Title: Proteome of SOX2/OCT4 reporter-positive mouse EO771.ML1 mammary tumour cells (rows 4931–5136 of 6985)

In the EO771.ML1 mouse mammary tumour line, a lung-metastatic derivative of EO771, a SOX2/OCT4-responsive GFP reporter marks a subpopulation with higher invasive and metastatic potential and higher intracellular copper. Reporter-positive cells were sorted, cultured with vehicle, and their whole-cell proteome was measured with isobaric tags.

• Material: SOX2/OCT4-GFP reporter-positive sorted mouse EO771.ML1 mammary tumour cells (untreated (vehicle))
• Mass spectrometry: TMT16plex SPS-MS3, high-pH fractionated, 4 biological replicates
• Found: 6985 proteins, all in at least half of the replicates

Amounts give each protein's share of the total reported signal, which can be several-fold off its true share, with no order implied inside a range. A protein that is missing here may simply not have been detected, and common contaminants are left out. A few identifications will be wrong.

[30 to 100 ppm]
2410004B18Rik (UPF0690 protein C1orf52 homolog); 5730455P16Rik (RIKEN cDNA 5730455P16 gene); 6030458C11Rik (RIKEN cDNA 6030458C11 gene); Aar2 (Uncharacterized protein); Abi2 (Abl interactor 2); Adam15 (Disintegrin and metalloproteinase domain-containing protein 15); Adat3 (Probable inactive tRNA-specific adenosine deaminase-like protein 3); Adissp (Adipose-secreted signaling protein); Akr1e2 (1,5-anhydro-D-fructose reductase); Akt2 (Non-specific serine/threonine protein kinase); Amotl1 (Angiomotin-like protein 1); Ankrd27 (Ankyrin repeat domain-containing protein 27); Ankrd46 (Ankyrin repeat domain-containing protein 46).
Arhgap9 (Rho GTPase-activating protein 9); Arl10 (ADP-ribosylation factor-like protein 10); Arl6ip6 (ADP-ribosylation factor-like 6 interacting protein 6); Arl8b (ADP-ribosylation factor-like protein 8B); Arrb1 (Beta-arrestin-1); Arv1 (Protein ARV1); Asxl2 (Asxl2 protein); Atp5d (ATP synthase, H+ transporting, mitochondrial F1 complex, delta subunit, isoform CRA_c); Atp6ap1 (Uncharacterized protein); Auh (Methylglutaconyl-CoA hydratase, mitochondrial); Bag4 (BCL2-associated athanogene 4); Bcl7a (B-cell CLL/lymphoma 7 protein family member A); Bloc1s2 (Biogenesis of lysosome-related organelles complex 1 subunit 2).
Bmpr2 (Bone morphogenetic protein receptor type-2); Brk1 (Protein BRICK1); Bud13 (BUD13 homolog); Carhsp1 (Calcium regulated heat stable protein 1); Cbr4 (3-oxoacyl-[acyl-carrier-protein] reductase); Ccdc126 (Coiled-coil domain-containing protein 126); Ccdc134 (Coiled-coil domain-containing protein 134); Cchcr1 (Uncharacterized protein); Ccnh (Cyclin-H); Ccpg1 (Cell cycle progression 1, isoform CRA_d); Ccs (Copper chaperone for superoxide dismutase); Cd2bp2 (MKIAA1178 protein); Cdan1 (Codanin-1).
Cdk14 (Cyclin-dependent kinase 14); Cdr2l (Cerebellar degeneration-related protein 2-like); Chchd6 (MICOS complex subunit Mic25); Ciao2b (Cytosolic iron-sulfur assembly component 2B); Cmtr2 (Cap-specific mRNA (nucleoside-2'-O-)-methyltransferase 2); Cnot8 (CCR4-NOT transcription complex subunit 8); Col16a1 (Collagen alpha-1(XVI) chain); Commd1 (COMM domain-containing protein); Creb1 (cAMP response element binding protein); Cuedc2 (CUE domain-containing protein 2); Dad1 (Dolichyl-diphosphooligosaccharide--protein glycosyltransferase subunit DAD1); Dna2 (DNA replication ATP-dependent helicase/nuclease DNA2); Dnajc24 (DnaJ homolog subfamily C member 24).
Dzip3 (E3 ubiquitin-protein ligase DZIP3); Eef1akmt2 (EEF1A lysine methyltransferase 2); Exoc6 (Exocyst complex component); Exosc8 (CBP-interacting protein 3); Ext2 (Exostosin-2); Eya3 (Protein phosphatase EYA3); Fads3 (Fatty acid desaturase splice variant); Fam162a (Protein FAM162A); Fbh1 (F-box DNA helicase 1); Fem1b (Protein fem-1 homolog B); Fig4 (SAC domain-containing protein); Fignl1 (Fidgetin-like protein 1); Gabpb2 (GA-binding protein subunit beta-2).
gag-pro-pol (Gag-pro-pol polyprotein); Gbp3 (Guanylate-binding protein 3); Glrx5 (Glutaredoxin-related protein 5, mitochondrial); Glul (Glutamine synthetase); Gm20503 (Guanine nucleotide-binding protein subunit gamma); Grap2 (GRB2-related adaptor protein 2, isoform CRA_b); Grk6 (G protein-coupled receptor kinase); Guk1 (Guanylate kinase); Haspin (Serine/threonine-protein kinase haspin); Hbbt1 (Beta-globin); Hdac7 (Histone deacetylase 7); Hikeshi (Protein Hikeshi); Hmgcl (Hydroxymethylglutaryl-CoA lyase, mitochondrial).
Hmgn3 (High mobility group nucleosome-binding domain-containing protein 3); Ift140 (Intraflagellar transport protein 140 homolog); Ift80 (Intraflagellar transport protein 80 homolog); Kcmf1 (E3 ubiquitin-protein ligase KCMF1); Lpcat1 (Lysophosphatidylcholine acyltransferase 1); Lsm1 (U6 snRNA-associated Sm-like protein LSm1); Mad2l1bp (MAD2L1-binding protein); Mapk3 (Mitogen-activated protein kinase 3); Mbip (MAP3K12-binding inhibitory protein 1); Mcl1 (Induced myeloid leukemia cell differentiation protein Mcl-1 homolog); Mcph1 (Microcephalin); Meak7 (MTOR-associated protein MEAK7); Med8 (Mediator of RNA polymerase II transcription subunit 8).
Metap1d (Methionine aminopeptidase 1D, mitochondrial); Micall1 (MICAL-like protein 1); Mnt (Max-binding protein MNT); Mpc2 (Mitochondrial pyruvate carrier 2); Mpv17 (Protein Mpv17); Mpzl1 (Myelin protein zero-like protein 1); Mrpl14 (Large ribosomal subunit protein uL14m); Mrpl30 (Large ribosomal subunit protein uL30m); Mrpl43 (Mitochondrial ribosomal protein L43); Mtfr1l (Mitochondrial fission regulator 1-like); Mtif3 (Mitochondrial translational initiation factor 3); Mtrf1l (Peptide chain release factor 1-like, mitochondrial); Mtrfr (Mitochondrial translation release factor in rescue).
Mysm1 (Deubiquitinase MYSM1); Nab2 (Uncharacterized protein); Ngrn (Neugrin); Nmnat1 (Nicotinamide-nucleotide adenylyltransferase); Nol7 (U3 small nucleolar RNA-associated protein NOL7); Nr5a1 (Steroidogenic factor 1); Nras (Uncharacterized protein); Nudt19 (Acyl-coenzyme A diphosphatase NUDT19); Nxt1 (NTF2-related export protein 1); Oaf (Out at first protein homolog); Ofd1 (Oral-facial-digital syndrome 1 gene homolog (Human)); Ostc (Oligosaccharyltransferase complex subunit OSTC); Oxnad1 (Oxidoreductase NAD-binding domain-containing protein 1).
Pcsk9 (Proprotein convertase subtilisin/kexin type 9); Pde4a (Phosphodiesterase); Pde6d (Retinal rod rhodopsin-sensitive cGMP 3',5'-cyclic phosphodiesterase subunit delta); Phkb (Phosphorylase b kinase regulatory subunit beta); Pik3cb (Phosphatidylinositol 4,5-bisphosphate 3-kinase catalytic subunit beta isoform); Pla2g4a (Phospholipase A2); Plat (Tissue-type plasminogen activator); Plekhf2 (Pleckstrin homology domain-containing family F member 2); Pole2 (DNA polymerase epsilon subunit); Ppox (Protoporphyrinogen oxidase); Prdm10 (PR domain zinc finger protein 10); Prkd3 (Serine/threonine-protein kinase D3); Prl14l (Proline-rich 14-like).
Prpf38a (Pre-mRNA-splicing factor 38A); Prr3 (Proline-rich protein 3); Pvr (Poliovirus receptor); Pyroxd1 (Pyridine nucleotide-disulfide oxidoreductase domain-containing protein 1); R3hcc1l (Coiled-coil domain-containing protein R3HCC1L); Rabepk (Rab9 effector protein with kelch motifs); Rapgef1 (Rap guanine nucleotide exchange factor (GEF) 1); Rasal2 (RAS protein activator-like 2); Rcc1l (RCC1-like G exchanging factor-like protein); Rdh13 (Retinol dehydrogenase 13); Retsat (Retsat protein); Rexo2 (Oligoribonuclease, mitochondrial); Riok3 (Serine/threonine-protein kinase RIO3).
Rmi1 (RecQ-mediated genome instability protein 1); Rnf216 (E3 ubiquitin-protein ligase RNF216); Rnf25 (E3 ubiquitin-protein ligase RNF25); Rnf34 (E3 ubiquitin-protein ligase RNF34); Rps21 (Small ribosomal subunit protein eS21); Rrad (GTP-binding protein); Rrp36 (Ribosomal RNA-processing protein 36 homolog); Samd4a (Protein Smaug homolog 1); Sap30 (Histone deacetylase complex subunit SAP30); Satb2 (DNA-binding protein SATB); Scnm1 (Sodium channel modifier 1); Sco2 (Protein SCO2 homolog, mitochondrial); Sh3d19 (SH3 domain-containing protein 19).
Slc19a1 (Solute carrier family 19 (Sodium/hydrogen exchanger), member 1, isoform CRA_a); Slc19a2 (Thiamine transporter 1); Slc9a6 (Sodium/hydrogen exchanger 6); Snrnp27 (U4/U6.U5 small nuclear ribonucleoprotein 27 kDa protein); Spry2 (Sprouty homolog 2 (Drosophila)); Spry4 (Protein sprouty homolog 4); Spryd3 (B30.2/SPRY domain-containing protein); Srxn1 (Sulfiredoxin-1); Stard4 (StAR-related lipid transfer protein 4); Stk11ip (Serine/threonine-protein kinase 11-interacting protein); Stx2 (Syntaxin-2); Synj2 (Synaptojanin-2); Taf1c (TATA box-binding protein-associated factor RNA polymerase I subunit C).
Taf3 (TAF3 RNA polymerase II, TATA box binding protein (TBP)-associated factor); Tbc1d2 (TBC1 domain family member 2A); Tcf3 (Transcription factor E2-alpha); Thoc7 (THO complex subunit 7 homolog); Thtpa (Thiamine-triphosphatase); Timm22 (Mitochondrial import inner membrane translocase subunit Tim22); Timmdc1 (Complex I assembly factor TIMMDC1, mitochondrial); Tm9sf1 (Transmembrane 9 superfamily member); Tmed3 (Transmembrane emp24 domain-containing protein 3); Tmem63b (Mechanosensitive cation channel TMEM63B); Tnfaip8 (Tumor necrosis factor alpha-induced protein 8); Tnfrsf10b (Tumor necrosis factor receptor superfamily member 10B); Trappc3 (Trafficking protein particle complex subunit).
Tsc22d1 (TSC22 domain family protein 1); Ttc12 (Tetratricopeptide repeat protein 12); Txnrd3 (Thioredoxin reductase 3); Ube2e1 (Ubiquitin-conjugating enzyme E2 E1); Ube2g2 (Ubiquitin-conjugating enzyme E2 G2); Ubl5 (Ubiquitin-like protein 5); Unc93b1 (Protein unc-93 homolog B1); Uqcc (Ubiquinol-cytochrome-c reductase complex assembly factor 1); Usp27x (Ubiquitin carboxyl-terminal hydrolase); Vps51 (Vacuolar protein sorting-associated protein 51 homolog); Vti1a (Vesicle transport through interaction with t-SNAREs homolog 1A); Vti1b (Vesicle transport through interaction with t-SNAREs 1B homolog); Wdr37 (WD repeat-containing protein 37).
Wdr45b (WD repeat domain phosphoinositide-interacting protein 3); Wdr74 (WD repeat-containing protein 74); Wdr89 (WD repeat-containing protein 89); Yeats2 (YEATS domain-containing protein 2); Zbtb2 (MKIAA1483 protein); Zc3h7b (Zinc finger CCCH type-containing 7B); Zdhhc6 (Palmitoyltransferase ZDHHC6); Zfand6 (AN1-type zinc finger protein 6); Zmynd19 (Zinc finger MYND domain-containing protein 19); Znf516 (Zinc finger protein 516); Znhit3 (Zinc finger HIT domain-containing protein 3).